== Serine/threonine-protein phosphatase (PPP6C), Bos taurus [Q2KIC7] ==

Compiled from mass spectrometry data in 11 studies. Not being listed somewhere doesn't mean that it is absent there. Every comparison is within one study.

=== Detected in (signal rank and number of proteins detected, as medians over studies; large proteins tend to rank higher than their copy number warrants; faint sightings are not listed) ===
- myoblasts; rank 1300 of 4800 (1 study)
- sperm; rank 820 of 1700 (3 studies, 620 to 920)
- granulosa cells; rank 1400 of 4100 (1 study)
- kidney; rank 1900 of 5200 (1 study)
- blastocyst; rank 1400 of 2300 (1 study)
- submandibular gland; rank 1600 of 3100 (1 study)
- rumen epithelium; rank 1800 of 3000 (1 study)
- anterior pituitary; rank 2400 of 3800 (1 study)
- arcuate nucleus; rank 2600 of 4300 (1 study)